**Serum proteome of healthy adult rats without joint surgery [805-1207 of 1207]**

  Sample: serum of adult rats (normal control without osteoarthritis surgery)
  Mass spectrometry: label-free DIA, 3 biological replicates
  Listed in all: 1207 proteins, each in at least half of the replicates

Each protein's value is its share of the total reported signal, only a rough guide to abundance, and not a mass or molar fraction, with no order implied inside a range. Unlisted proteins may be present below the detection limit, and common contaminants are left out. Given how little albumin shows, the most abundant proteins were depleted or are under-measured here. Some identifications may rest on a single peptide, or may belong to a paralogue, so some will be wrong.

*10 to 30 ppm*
AABR07001416.1 (IF rod domain-containing protein) [A0A0G2JUG1]; AABR07065781.1 (Igh protein-like) [D4ADK9]; Acly (ATP-citrate synthase) [P16638]; Aco1 (Cytoplasmic aconitate hydratase) [Q63270]; Aco2 (Aconitate hydratase, mitochondrial) [Q9ER34]; Acp1 (Low molecular weight phosphotyrosine protein phosphatase) [P41498]; Acsm2 (Acyl-coenzyme A synthetase ACSM2, mitochondrial) [O70490]; Actn4 (Alpha-actinin-4) [Q9QXQ0]; Ahnak (AHNAK nucleoprotein) [A0A0G2JU96]; Ak1 (Adenylate kinase isoenzyme 1) [P39069]; Akr1b1 (Aldo-keto reductase family 1 member B1) [P07943]; Akr7a2 (Aflatoxin B1 aldehyde reductase member 2) [Q8CG45]; Aldh6a1 (Methylmalonate-semialdehyde/malonate-semialdehyde dehydrogenase [acylating], mitochondrial) [Q02253]; Aldh8a1 (Aldehyde dehydrogenase 8 family, member A1) [D3ZXY4]; Amy1 (Alpha-amylase) [A0A8I5ZY75]; Angptl6 (Angiopoietin-like 6) [B2RYM1]; Antxr2 (Anthrax toxin receptor) [A0A8I5ZVI5]; Anxa1 (Annexin A1) [P07150].
Anxa7 (Annexin) [A0A8I6A9P3]; Ap1g1 (AP-1 complex subunit gamma) [A0A8I5Y697]; Ap1m1 (AP-1 complex subunit mu-1) [Q32Q06]; Ap2b1 (AP-2 complex subunit beta) [P62944]; apo (Apolipoprotein BL) [Q64721]; App (Amyloid-beta precursor protein) [P08592]; Arf5 (ADP-ribosylation factor 5) [P84083]; Arhgap45 (Rho GTPase-activating protein 45) [A0A8I5Y5N9]; Atp1a1 (Sodium/potassium-transporting ATPase subunit alpha-1) [P06685]; Atp5f1b (ATP synthase F(1) complex catalytic subunit beta, mitochondrial) [P10719]; Atp6v1a (H(+)-transporting two-sector ATPase) [A0A1W2Q641]; Atp6v1b2 (V-type proton ATPase subunit B, brain isoform) [P62815]; B3gnt2 (Hexosyltransferase) [D3ZEF9]; B4gat1 (Beta-1,4-glucuronyltransferase 1) [D3ZHA1]; Baat (Bile acid-CoA:amino acid N-acyltransferase) [Q63276]; Bmp1 (Metalloendopeptidase) [F1M798]; Bpgm (Phosphoglycerate mutase) [Q6P6G4]; Brox (BRO1 domain-containing protein BROX) [Q4V8K5].
Btk (Tyrosine-protein kinase) [A0A0G2K6M9]; Ca3 (Carbonic anhydrase 3) [P14141]; Cald1 (Non-muscle caldesmon) [Q62736]; Capza1 (F-actin-capping protein subunit alpha-1) [B2GUZ5]; Casp6 (Caspase-6) [O35397]; Cavin1 (Caveolae-associated protein 1) [P85125]; Cbr1 (Carbonyl reductase [NADPH] 1) [P47727]; Ccl9 (Ccl9-like protein) [Q5FVN3]; Cct6a (Chaperonin-containing TCP1 subunit 6A) [A0A8I5ZY35]; Cct7 (T-complex protein 1 subunit eta) [A0A8I6AR12]; Cd14 (Monocyte differentiation antigen CD14) [Q63691]; Cd300le (Cd300 molecule-like family member E) [A0A0G2JZB3]; Cd44 (CD44 antigen) [A0A8I5ZKQ4]; Cd59 (CD59 glycoprotein) [P27274]; Chrdl1 (Chordin-like protein 1) [Q76LD0]; Cilp2 (Cartilage intermediate layer protein 2) [D3ZE05]; Ckb (Creatine kinase B-type) [P07335]; Ckmt2/Ckmt1 (Creatine kinase S-type, mitochondrial) [P09605].
Col18a1 (Collagen type XVIII alpha 1 chain) [A0A8I5ZV54]; Col6a2 (Collagen type VI alpha 2 chain) [A0A8I6ALT7]; Col6a3 (Collagen type VI alpha 3 chain) [A0A8I6ADR1]; Coro1c (Coronin) [A0A8I6ANC4]; Cox5a (Cytochrome c oxidase subunit 5A, mitochondrial) [P11240]; Cps1 (Carbamoyl-phosphate synthase [ammonia], mitochondrial) [P07756]; Csad (Cysteine sulfinic acid decarboxylase) [Q64611]; Csk (Tyrosine-protein kinase CSK) [P32577]; Cstb (Cystatin-B) [P01041]; Cth (Cystathionine gamma-lyase) [P18757]; Ctsb (Cathepsin B) [P00787]; Cyb5a (Cytochrome b5) [P00173]; Cyfip1 (Cytoplasmic FMR1-interacting protein) [A0A0G2K472]; Daam1 (Dishevelled-associated activator of morphogenesis 1) [A0A8I5Y0A6]; Des (Desmin) [P48675]; Dnm1l (Dynamin-1-like protein) [O35303]; Dnm2 (Dynamin-2) [P39052]; Dpp3 (Dipeptidyl peptidase 3) [O55096].
Dpysl2 (Dihydropyrimidinase-related protein 2) [P47942]; Eef1d (Elongation factor 1-delta) [Q68FR9]; Ehd4 (EH-domain-containing 4) [Q8R3Z7]; Eif3j (Eukaryotic translation initiation factor 3 subunit J) [A0JPM9]; ENSRNOG00000062915 (Ig-like domain-containing protein) [A0A8I6A938]; ENSRNOG00000063713 (Ig-like domain-containing protein) [A0A8I6AKH5]; ENSRNOG00000064670 (Ig-like domain-containing protein) [A0A8I5Y765]; ENSRNOG00000067025 (Ig-like domain-containing protein) [A0A8I5ZNL8]; ENSRNOG00000068688 (Ig-like domain-containing protein) [A0A8I5ZPG7]; ENSRNOG00000069205 (Ig-like domain-containing protein) [A0A8I6AQ13]; ENSRNOG00000069901 (Ig-like domain-containing protein) [A0A8I6AJF8]; Epb42 (Protein-glutamine gamma-glutamyltransferase) [A0A8I5ZZB1]; Erap1 (Endoplasmic reticulum aminopeptidase 1) [Q9JJ22]; Esd (S-formylglutathione hydrolase) [B0BNE5]; Etfa (Electron transfer flavoprotein subunit alpha, mitochondrial) [P13803]; Ext2 (Exostosin glycosyltransferase 2) [A0A0G2KAH7]; Fbln2 (Fibulin 2) [A0A8I6A720]; Fcgbpl1 (Fc fragment of IgG-binding protein-like 1) [F7EZQ4].
Fh (Fumarate hydratase, mitochondrial) [P14408]; Frem2 (FRAS1-related extracellular matrix 2) [D3ZG74]; Fstl1 (Follistatin-related protein 1) [Q62632]; Ftcd (Formimidoyltransferase-cyclodeaminase) [O88618]; Ftl1/Ripor2 (Ferritin light chain 1) [P02793]; Gatm (Glycine amidinotransferase, mitochondrial) [P50442]; Gbp2 (Guanylate-binding protein 2) [Q63663]; Gclc (Glutamate--cysteine ligase catalytic subunit) [P19468]; Gclm (Glutamate--cysteine ligase regulatory subunit) [P48508]; Gfm2 (Ribosome-releasing factor 2, mitochondrial) [Q5BJP6]; Ggt1 (Glutathione hydrolase 1 proenzyme) [P07314]; Gk (Glycerol kinase) [Q63060]; Glud1 (Glutamate dehydrogenase 1, mitochondrial) [P10860]; Glycam1 (Glycosylation-dependent cell adhesion molecule 1) [Q04807]; Gmfg (Glia maturation factor gamma) [Q80T18]; Gp1bb (Platelet glycoprotein Ib beta chain) [Q9JJM7]; Gpd1 (Glycerol-3-phosphate dehydrogenase [NAD(+)], cytoplasmic) [O35077]; Gpx4 (Phospholipid hydroperoxide glutathione peroxidase) [P36970].
Gsta5 (Glutathione S-transferase alpha-5) [P46418]; Gstm7 (Glutathione S-transferase Mu 7) [P08009]; Gstt2 (Glutathione S-transferase theta-2) [P30713]; Gtpbp1 (GTP-binding protein 1) [D2XV59]; Gucy1a1 (Guanylate cyclase soluble subunit alpha-1) [P19686]; H1-4 (Histone H1.4) [P15865]; Hadhb (Trifunctional enzyme subunit beta, mitochondrial) [Q60587]; Hbq1b (Globin d1) [A0A1K0GGD5]; Hexa (Beta-hexosaminidase subunit alpha) [Q641X3]; Hmgb1 (High mobility group protein B1) [P63159]; Hnrnpa2b1 (Heterogeneous nuclear ribonucleoproteins A2/B1) [A7VJC2]; Hnrnpk (Heterogeneous nuclear ribonucleoprotein K) [P61980]; Hsd17b10 (3-hydroxyacyl-CoA dehydrogenase type-2) [O70351]; Hspe1 (10 kDa heat shock protein, mitochondrial) [P26772]; Htra1 (Serine protease HTRA1) [Q9QZK5]; Iah1 (Isoamyl acetate-hydrolyzing esterase 1 homolog) [Q711G3]; Idh1 (Isocitrate dehydrogenase [NADP] cytoplasmic) [P41562]; Ifnar2 (Interferon alpha and beta receptor subunit 2) [M0R8H7].
Impdh2 (Inosine-5'-monophosphate dehydrogenase 2) [E9PU28]; Inf2 (Inverted formin 2) [E9PT22]; Inhbc (Inhibin beta C chain) [Q9WUK5]; Islr (Immunoglobulin superfamily-containing leucine-rich repeat) [B1H232]; Itga2 (Integrin subunit alpha 2) [A0A0G2K470]; Itga6 (Integrin subunit alpha 6) [A0A8I6A5C8]; Itgam (Integrin alpha M) [A0A0G2K4L8]; Itgb2 (Integrin beta) [B2RYB8]; Jup (Junction plakoglobin) [Q6P0K8]; Kdr (Vascular endothelial growth factor receptor 2) [O08775]; Kpnb1 (Importin subunit beta-1) [P52296]; Ldhb (L-lactate dehydrogenase B chain) [P42123]; Leg1 (Similar to RIKEN cDNA 2310057J18) [F1M171]; Lgals3bp (Galectin-3-binding protein) [O70513]; Lgalsl (Galectin) [A0A8I6ABY4]; Lifr (Leukemia inhibitory factor receptor) [O70535]; Lipa (Lysosomal acid lipase/cholesteryl ester hydrolase) [Q64194]; LOC652956 (55 kDa erythrocyte membrane protein) [Q5BK33].
Lrp1 (Prolow-density lipoprotein receptor-related protein 1) [G3V928]; Lrp2 (Low-density lipoprotein receptor-related protein 2) [P98158]; Lyn (Tyrosine-protein kinase Lyn) [Q07014]; Man2b1 (Alpha-mannosidase) [F7FG85]; Manf (Mesencephalic astrocyte-derived neurotrophic factor) [P0C5H9]; Mapre1 (Microtubule-associated protein RP/EB family member 1) [Q66HR2]; Mcpt1 (Mast cell protease 1) [P09650]; Met (Hepatocyte growth factor receptor) [P97523]; Mif (Macrophage migration inhibitory factor) [P30904]; Mpst (3-mercaptopyruvate sulfurtransferase) [P97532]; Mrc1 (Mannose receptor, C type 1) [A0A8I5XVS2]; Mthfd1 (C-1-tetrahydrofolate synthase, cytoplasmic) [P27653]; Myh11 (Myosin-11) [A0A0G2K6S9]; Myl1 (Myosin light chain 1/3, skeletal muscle isoform) [P02600]; Napa (Alpha-soluble NSF attachment protein) [P54921]; Napsa (Napsin A aspartic peptidase) [F7FL28]; Nars1 (Asparagine--tRNA ligase) [F1LML0]; Ndufa4 (Ndufa4 protein) [F7FN80].
Ndufs3 (NADH dehydrogenase [ubiquinone] iron-sulfur protein 3, mitochondrial) [A0A8I6ADT5]; Neo1 (Neogenin) [P97603]; Nherf1 (Na(+)/H(+) exchange regulatory cofactor NHE-RF1) [Q9JJ19]; Nme1 (Nucleoside diphosphate kinase A) [Q05982]; Npl (N-acetylneuraminate lyase) [Q66H59]; Ogdh (2-oxoglutarate dehydrogenase complex component E1) [Q5XI78]; Ola1 (Obg-like ATPase 1) [A0JPJ7]; Omd (Osteomodulin) [Q9Z1S7]; P01805 (Ig heavy chain V region IR2); P16391 (RT1 class I histocompatibility antigen, AA alpha chain); Pabpc1 (Polyadenylate-binding protein 1) [Q9EPH8]; Pafah1b1 (Platelet-activating factor acetylhydrolase IB subunit alpha) [P63004]; Pafah1b2 (Platelet-activating factor acetylhydrolase IB subunit alpha2) [O35264]; Papln (Papilin, proteoglycan-like sulfated glycoprotein) [A0A8I5XVK6]; Pcbp2 (Poly(rC)-binding protein 2) [A0A0G2KBC5]; Pcyox1 (Prenylcysteine oxidase 1) [Q99ML5]; Pdcd10 (Programmed cell death protein 10) [Q6NX65]; Pdcd6ip (Programmed cell death 6-interacting protein) [Q9QZA2].
Pdlim7 (PDZ and LIM domain protein 7) [Q9Z1Z9]; Pepd (Xaa-Pro dipeptidase) [Q5I0D7]; Pfkl (ATP-dependent 6-phosphofructokinase, liver type) [P30835]; Pfkm (ATP-dependent 6-phosphofructokinase, muscle type) [P47858]; Pip5k1b (Phosphatidylinositol 4-phosphate 5-kinase type-1 beta) [Q5CZZ9]; Pklr (Pyruvate kinase PKLR) [P12928]; Plcg2 (1-phosphatidylinositol 4,5-bisphosphate phosphodiesterase gamma-2) [P24135]; Plod3 (Multifunctional procollagen lysine hydroxylase and glycosyltransferase LH3) [Q5U367]; Pm20d1 (Peptidase M20 domain-containing 1) [F1M0Q9]; Ppp1ca (Serine/threonine-protein phosphatase PP1-alpha catalytic subunit) [P62138]; Ppp1r7 (Protein phosphatase 1 regulatory subunit 7) [Q5HZV9]; Ppp2r1a (Protein phosphatase 2 (Formerly 2A), regulatory subunit A (PR 65), alpha isoform, isoform CRA_a) [Q5XI34]; Prkaca (cAMP-dependent protein kinase catalytic subunit alpha) [P27791]; Prkar1a/Prkar1b (cAMP-dependent protein kinase type I-alpha regulatory subunit) [P09456]; Prune1 (Exopolyphosphatase PRUNE1) [Q6AYG3]; Psmc6 (Proteasome 26S subunit, ATPase 6) [G3V6W6]; Ptma (Prothymosin alpha) [P06302]; Ptms (Parathymosin) [P04550].
Ptprf (Protein-tyrosine-phosphatase) [A0A0G2JT62]; Ptx3 (Pentraxin 3) [D3ZT94]; Q62657 (Tenascin); Rab10 (RAB10, member RAS oncogene family) [Q5RKJ9]; Rab5c (RAB5C, member RAS oncogene family) [B0BNK1]; Rab7a (Ras-related protein Rab-7a) [P09527]; Rack1 (Small ribosomal subunit protein RACK1) [P63245]; Rarres1 (Retinoic acid receptor responder (Tazarotene induced) 1) [Q58NB7]; Reln (Reelin) [P58751]; Rhog (Ras homolog family member G) [Q32PX6]; Rnh1 (Ribonuclease inhibitor) [P29315]; Scarf1 (Scavenger receptor class F, member 1) [A0A0G2K5E2]; Septin11 (Septin-11) [B3GNI6]; Septin2 (Septin-2) [Q91Y81]; Septin7 (Septin-7) [Q9WVC0]; Serpina7 (Thyroxine-binding globulin) [P35577]; Slc25a5 (ADP/ATP translocase 2) [Q09073]; Slc3a2 (Amino acid transporter heavy chain SLC3A2) [Q794F9].
Slc43a1 (Solute carrier family 43 member 1) [A0A8I6AC62]; Sod1 (Superoxide dismutase [Cu-Zn]) [P07632]; Sparcl1 (SPARC-like protein 1) [P24054]; Spp1 (Osteopontin) [P08721]; Spr (Sepiapterin reductase) [P18297]; Sptan1 (Spectrin alpha chain, non-erythrocytic 1) [P16086]; Sptbn1 (Spectrin beta chain) [G3V6S0]; Sri (Sorcin) [A0A8I5Y9M9]; Stom (Stomatin) [A0A8I5ZV26]; Sult1b1 (Sulfotransferase 1B1) [P52847]; Sult1e1 (Sulfotransferase 1E1) [P52844]; Sycn (Syncollin) [O35775]; Tacc1 (Transforming, acidic coiled-coil-containing protein 1) [A0A0G2K9K2]; Taldo1 (Transaldolase) [Q9EQS0]; Tkfc (Triokinase/FMN cyclase) [Q4KLZ6]; Tmod2/Tmod1 (Tropomodulin-2) [P70566]; Tmpo (Lamina-associated polypeptide 2, isoform beta) [A0A8I6GF99]; Tuba8 (Tubulin alpha-8 chain) [Q6AY56].
Tufm (Elongation factor Tu, mitochondrial) [P85834]; Txndc5 (Protein disulfide-isomerase) [A0A8I6APN3]; Ube2o (Ubiquitin-conjugating enzyme E2O) [A0A8I6A0W6]; Usp5 (Ubiquitin carboxyl-terminal hydrolase) [D3ZVQ0]; Vdac1 (Non-selective voltage-gated ion channel VDAC1) [Q9Z2L0]; Vim (Vimentin) [P31000]; Zyx (Zyxin) [A0A8I6AV84].

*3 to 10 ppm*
AABR07039648.1 (40S ribosomal protein S2) [A0A8I5ZSA5]; Acaa2 (3-ketoacyl-CoA thiolase, mitochondrial) [A0A0G2K642]; Acat1 (Acetyl-CoA acetyltransferase, mitochondrial) [P17764]; Aldh2 (Aldehyde dehydrogenase, mitochondrial) [P11884]; Anxa2 (Annexin A2) [Q07936]; Anxa5 (Annexin A5) [P14668]; Anxa6 (Annexin A6) [P48037]; Apod (Apolipoprotein D) [P23593]; Aprt (Adenine phosphoribosyltransferase) [P36972]; Arf4 (ADP-ribosylation factor 4) [P61751]; Arrb2 (Beta-arrestin-2) [P29067]; Atg4b (Cysteine protease ATG4B) [A0A0G2QC33]; Atp5f1c (ATP synthase F(1) complex subunit gamma, mitochondrial) [P35435]; Atp5f1d (ATP synthase F(1) complex subunit delta, mitochondrial) [P35434]; Atp6v1g2 (V-type proton ATPase subunit G) [A0A0G2K2R1]; Cab39 (Calcium-binding protein 39) [A0A0G2JZH0]; Carhsp1 (Calcium-regulated heat stable protein 1) [Q9WU49].
Ccn1 (CCN family member 1) [Q9ES72]; Cct2 (T-complex protein 1 subunit beta) [Q5XIM9]; Cct5 (T-complex protein 1 subunit epsilon) [Q68FQ0]; Cela2a (Chymotrypsin-like elastase family member 2A) [P00774]; Clip2 (CAP-Gly domain-containing linker protein 2) [A0A0G2JZF2]; Cndp2 (Cytosolic non-specific dipeptidase) [Q6Q0N1]; Comt (Catechol O-methyltransferase) [P22734]; Cops4 (COP9 signalosome complex subunit 4) [Q68FS2]; Cryl1 (Lambda-crystallin homolog) [Q811X6]; Dmtn (Dematin actin-binding protein) [A0A8I5ZXT2]; Dpp4 (Dipeptidyl peptidase 4) [P14740]; Eci2 (Enoyl-CoA delta isomerase 2) [Q5XIC0]; Ehd2 (EH domain-containing protein 2) [Q4V8H8]; Ehhadh (Peroxisomal bifunctional enzyme) [P07896]; Eif3b (Eukaryotic translation initiation factor 3 subunit B) [Q4G061]; Eno3 (Beta-enolase) [P15429]; Enpp1 (Ectonucleotide pyrophosphatase/phosphodiesterase family member 1) [Q924C3].
ENSRNOG00000065564 (Ig-like domain-containing protein) [D3ZE08]; ENSRNOG00000067128 (Peptidyl-prolyl cis-trans isomerase) [A0A8I5Y1J2]; Erbin (Erbb2-interacting protein) [A0A8I5ZN42]; Esyt1 (Extended synaptotagmin-1) [A0A0G2JXJ7]; Etfdh (Electron transfer flavoprotein-ubiquinone oxidoreductase, mitochondrial) [Q6UPE1]; Fasn (Fatty acid synthase) [P12785]; Fbn1 (Fibrillin 1) [G3V9M6]; Fdps (Farnesyl pyrophosphate synthase) [P05369]; Flii (FLII, actin-remodeling protein) [F7F0E5]; Gapdh-ps1 (Glyceraldehyde-3-phosphate dehydrogenase, pseudogene 1) [A0A8I6AAX6]; Gatd3a (ES1 protein homolog, mitochondrial) [P56571]; Gla (Alpha-galactosidase) [D3ZJF9]; Glo1 (Lactoylglutathione lyase) [Q6P7Q4]; Gna13 (Guanine nucleotide-binding protein subunit alpha-13) [Q6Q7Y5]; Got2 (Aspartate aminotransferase, mitochondrial) [P00507]; Gp6 (Glycoprotein 6 (platelet)) [M0R8A3]; Grhpr (Glyoxylate and hydroxypyruvate reductase) [A0A8J8XIM5].
Gsr (Glutathione reductase) [P70619]; Gstz1 (Maleylacetoacetate isomerase) [P57113]; Gusb (Beta-glucuronidase) [P06760]; Hagh (Hydroxyacylglutathione hydrolase, mitochondrial) [O35952]; Hba-a2 (Globin c2) [A0A1K0FUH3]; Herc4 (Probable E3 ubiquitin-protein ligase HERC4) [Q5PQN1]; Hk1/Hk2 (Hexokinase-1) [P05708]; Hnrnpa1 (Heterogeneous nuclear ribonucleoprotein A1) [P04256]; Hnrnpd (Heterogeneous nuclear ribonucleoprotein D0) [Q9JJ54]; Hpd (4-hydroxyphenylpyruvate dioxygenase) [P32755]; Hprt1 (Hypoxanthine-guanine phosphoribosyltransferase) [P27605]; Hspa1a/Hspa1b (Heat shock 70 kDa protein 1A) [P0DMW0]; Idh2 (Isocitrate dehydrogenase [NADP], mitochondrial) [P56574]; Idh3a (Isocitrate dehydrogenase [NAD] subunit alpha, mitochondrial) [Q99NA5]; Ifi47 (Interferon gamma-inducible protein 47) [E9PU10]; Ipo9 (Importin 9) [D4A857]; Iqgap1 (IQ motif-containing GTPase-activating protein 1) [A0A8I6AJK7].
Itm2b (Integral membrane protein 2B) [Q5XIE8]; Krt18 (Keratin, type I cytoskeletal 18) [Q5BJY9]; Lama2 (Laminin subunit alpha 2) [A0A0G2JWX2]; Lasp1 (LIM and SH3 domain protein 1) [Q99MZ8]; Lgals1 (Galectin-1) [P11762]; Lmna (Prelamin-A/C) [P48679]; LOC500959 (Triosephosphate isomerase) [A0A0G2JWU1]; Mat1a (S-adenosylmethionine synthase isoform type-1) [P13444]; Mcam (Cell surface glycoprotein MUC18) [Q9EPF2]; Mpc2 (Mitochondrial pyruvate carrier 2) [P38718]; Mt-co2 (Cytochrome c oxidase subunit 2) [P00406]; Myh10 (Myosin-10) [Q9JLT0]; Nckap1 (Nck-associated protein 1) [P55161]; Ndufs1 (NADH-ubiquinone oxidoreductase 75 kDa subunit, mitochondrial) [Q66HF1]; Nt5c3a (5'-nucleotidase) [A0A8I6AHB0]; Olfm1 (Noelin) [Q62609]; Olfml3 (Olfactomedin-like protein 3) [B0BNI5].
Osbpl1a (Oxysterol-binding protein-related protein 1) [Q8K4M9]; Ostf1 (Osteoclast-stimulating factor 1) [Q6P686]; Oxct1 (Succinyl-CoA:3-ketoacid coenzyme A transferase 1, mitochondrial) [B2GV06]; Pccb (Propionyl-CoA carboxylase beta chain, mitochondrial) [P07633]; Pcmt1 (Protein-L-isoaspartate(D-aspartate) O-methyltransferase) [P22062]; Pgam1 (Phosphoglycerate mutase 1) [P25113]; Phb1 (Prohibitin 1) [P67779]; Phb2 (Prohibitin-2) [Q5XIH7]; Ppa1 (Inorganic diphosphatase) [A0A8I6AI23]; Prcp (Prolylcarboxypeptidase) [D4AA31]; Psmc3 (26S proteasome regulatory subunit 6A) [Q63569]; Psmd11 (26S proteasome non-ATPase regulatory subunit 11) [F1LMZ8]; Psmd2 (26S proteasome non-ATPase regulatory subunit 2) [Q4FZT9]; Psmd5 (26S proteasome non-ATPase regulatory subunit 5) [A0A8I5ZMJ6]; Psme1 (Proteasome activator complex subunit 1) [Q63797]; Ptprj (Protein-tyrosine-phosphatase) [A0A0G2JXZ9]; Rab1b (Ras-related protein Rab-1B) [P10536].
Ralb (Ras-related protein Ral-B) [P36860]; Rap1a (Ras-related protein Rap-1A) [P62836]; Rbms2 (RNA-binding motif, single stranded-interacting protein 2) [A0A0G2JYJ7]; Rdx (Radixin) [A0A0G2K095]; Rpl22 (Large ribosomal subunit protein eL22) [P47198]; Rpl31 (60S ribosomal protein L31) [D3ZU04]; Rps14 (Small ribosomal subunit protein uS11) [P13471]; Rps16 (Small ribosomal subunit protein uS9) [P62250]; Rps18 (Small ribosomal subunit protein uS13) [P62271]; Rps28 (Small ribosomal subunit protein eS28) [P62859]; Rpsa (Small ribosomal subunit protein uS2) [P38983]; Rtca (RNA 3'-terminal-phosphate cyclase (ATP)) [F6PU86]; Sec31b (SEC31 homolog B, COPII coat complex component) [D4ADQ9]; Sele (E-selectin) [P98105]; Selenbp1 (Methanethiol oxidase) [Q8VIF7]; Serpina3a (Similar to BC049975 protein) [F1M8F5]; Serpinb1a (Leukocyte elastase inhibitor A) [Q4G075].
Slc16a1 (Monocarboxylate transporter 1) [P53987]; Slit1 (Slit homolog 1 protein) [O88279]; Sord (Sorbitol dehydrogenase) [P27867]; Spon2 (Spondin-2) [Q9WV75]; Sult1c1 (Sulfotransferase 1C1) [P50237]; Tars1/Tars2 (Threonine--tRNA ligase 1, cytoplasmic) [Q5XHY5]; Tgfbr3 (Transforming growth factor beta receptor type 3) [P26342]; Tsg101 (Tumor susceptibility gene 101 protein) [Q6IRE4]; Tubb3 (Tubulin beta-3 chain) [Q4QRB4]; Txnl1 (Thioredoxin-like protein 1) [Q920J4]; Ubash3b (Ubiquitin-associated and SH3 domain-containing, B) [A0A8I5YC04]; Uqcrc2 (Cytochrome b-c1 complex subunit 2, mitochondrial) [P32551]; Vdac2 (Non-selective voltage-gated ion channel VDAC2) [P81155]; Vps35l (VPS35 endosomal protein-sorting factor-like) [Q5XI83]; Xylt2 (Protein xylosyltransferase) [Q3KRD6].

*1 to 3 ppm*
Acot2 (Acyl-coenzyme A thioesterase 2, mitochondrial) [O55171]; Acox1 (Peroxisomal acyl-coenzyme A oxidase 1) [P07872]; Actr1a (Alpha-centractin) [P85515]; Adrm1 (Proteasomal ubiquitin receptor ADRM1) [Q9JMB5]; Adsl (Adenylosuccinate lyase) [A0A8I5ZTN5]; Col6a5 (Collagen type VI alpha 5 chain) [A0A0G2JTX7]; Cryab (Alpha-crystallin B chain) [P23928]; Cs (Citrate synthase, mitochondrial) [Q8VHF5]; Cyp4b1 (Cytochrome P450 4B1) [P15129]; Dld (Dihydrolipoyl dehydrogenase, mitochondrial) [Q6P6R2]; Dlst (Dihydrolipoyllysine-residue succinyltransferase component of 2-oxoglutarate dehydrogenase complex, mitochondrial) [Q01205]; Dpysl3 (Dihydropyrimidinase-related protein 3) [Q62952]; Etfb (Electron transfer flavoprotein subunit beta) [Q68FU3]; Gsk3b (Glycogen synthase kinase-3 beta) [P18266]; H1-5 (Histone H1.5) [D3ZBN0]; H4f3 (H1.3 linker histone, cluster member) [M0R7B4]; Nlrc5 (NLR family, CARD domain-containing 5) [M0R4M1]; Pdha1 (Pyruvate dehydrogenase E1 component subunit alpha, somatic form, mitochondrial) [P26284]; Psmc5 (26S proteasome regulatory subunit 8) [P62198]; Rpl8 (Large ribosomal subunit protein uL2) [P62919]; Rps13 (Small ribosomal subunit protein uS15) [P62278]; Rps9 (Small ribosomal subunit protein uS4) [P29314]; S100a11 (Protein S100-A11) [Q6B345]; Slc25a4 (ADP/ATP translocase 1) [Q05962]; Synm (RCG24674, isoform CRA_e) [A0A096MK54]; Ybx1 (Y-box-binding protein 1) [P62961].

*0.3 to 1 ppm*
Fau (Small ribosomal subunit protein eS30) [P62864]; Mt2 (Metallothionein-2) [P04355].